Mus musculus Centrosomal protein POC5 (Poc5)

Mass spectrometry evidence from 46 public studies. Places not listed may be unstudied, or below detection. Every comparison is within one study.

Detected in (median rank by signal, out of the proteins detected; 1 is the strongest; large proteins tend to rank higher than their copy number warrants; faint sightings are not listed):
- blood myeloid cells — rank 1000 of 6000 (1 study)
- alveolar type 2 cells — rank 1700 of 3700 (1 study)
- retina — rank 2800 of 6100 (5 studies, 940 to 3100)
- B16-F10 cells — rank 3200 of 7400 (1 study)
- astrocytes — rank 3000 of 6200 (1 study)
- CD4+ T cells — rank 3600 of 7200 (4 studies, 2400 to 5300)
- neural retina — rank 3400 of 6200 (2 studies)
- bone marrow inflammatory monocytes — rank 3500 of 6700 (1 study)
- anterior presomitic mesoderm — rank 3900 of 7800 (1 study)
- B cells — rank 3700 of 6800 (2 studies, 3500 to 3900)
- somites — rank 4100 of 7800 (1 study)
- lung — rank 4200 of 7700 (4 studies, 900 to 5100)
- CD8+ T cells — rank 4300 of 7700 (3 studies, 3800 to 5100)
- posterior presomitic mesoderm — rank 4400 of 7800 (1 study)
- Th17 cells — rank 3900 of 6000 (1 study)
- MIN6 cells — rank 4700 of 8300 (1 study)
- microglia — rank 4700 of 8000 (2 studies, 4100 to 5200)
- round spermatids — rank 4600 of 7000 (1 study)
- spermatocytes — rank 4600 of 7000 (1 study)
- IMG microglial cells — rank 4700 of 7300 (1 study)
- forebrain — rank 5100 of 7600 (1 study)
- T cells — rank 5100 of 7400 (1 study)
- spleen — rank 5700 of 8300 (1 study)
- kidney glomerulus — rank 6000 of 8800 (1 study)
- hepatoma cells — rank 6000 of 8600 (1 study)
- primary neurons — rank 6400 of 9200 (1 study)
- glomeruli — rank 6700 of 9700 (1 study)
- liver — rank 7100 of 11000 (1 study)

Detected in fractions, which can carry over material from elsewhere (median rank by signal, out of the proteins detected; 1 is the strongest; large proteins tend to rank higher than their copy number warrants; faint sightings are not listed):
- retina photoreceptor segments, photoreceptor segments — rank 610 of 3000 (1 study)
- embryonic stem cells, chromatin — rank 1800 of 7900 (1 study)

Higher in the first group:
- primary B cells from mouse lymph nodes; MYCi361 vs untreated, both activated: 1.9-fold (n=3)
- sorted male germ cells from mouse testis; early diplotene vs late pachytene spermatocytes: 2-fold (n=3)

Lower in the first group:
- primary B cells from mouse lymph nodes, activated in culture; LPS + IL-4 stimulation vs naive: 2.5-fold (n=3)
- primary B cells from mouse lymph nodes; activated vs naive: 3.1-fold (n=3)
- CD19+ B cells sorted from lymph nodes of adult C57BL/6 mice; LPS and IL-4 (24 h) vs naive: 2.1-fold (n=3)
- B cells purified from lymph nodes of adult C57BL/6 mice; anti-CD40 (40 h) vs naive: 2.6-fold (n=3)
- B cells purified from lymph nodes of adult C57BL/6 mice; anti-CD40 + IL-4 (40 h) vs naive: 4.9-fold (n=3)
- B cells purified from lymph nodes of adult C57BL/6 mice; anti-IgM (40 h) vs naive: 8.7-fold (n=3)
- B cells purified from lymph nodes of adult C57BL/6 mice; anti-IgM + anti-CD40 (40 h) vs naive: 7.6-fold (n=3); this study has 2 more such comparisons
- CD8+ T cells from wild-type mice; CD3/CD28 stimulation for 48 h vs not stimulated, Foxk1 knockout: 2-fold (n=4)
- EpCAM+ colonic epithelial cells sorted from distal colon of C57BL/6 mice; wild-type C. rodentium-attached cells (6 dpi) vs uninfected: 1.3-fold (n=3)
- quiescent primary lung fibroblasts from mice, grown to confluence in culture; 32 °C vs 37 °C, both in 350 mOsm/l medium: 1.6-fold (n=2)
- cultured primary mouse mast cells; IL-4 and IL-33 vs untreated: 2.2-fold (n=4)

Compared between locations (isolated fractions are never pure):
- Mus musculus; outer nuclear layer vs photoreceptor segments, in control mice: 5.3-fold lower (n=6)

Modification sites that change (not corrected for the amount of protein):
- S50 phosphorylation (Q9DBS8): mouse embryonic stem cells (E14TG2a) differentiated towards epiblast-like cells; 72 h of epiblast-like cell induction vs untreated: 2-fold higher (n=4)
- S81 phosphorylation (Q9DBS8): mouse Ba/F3 pro-B cells expressing JAK2; JAK2 V617F vs wild-type JAK2, both untreated: 2.3-fold higher (n=4)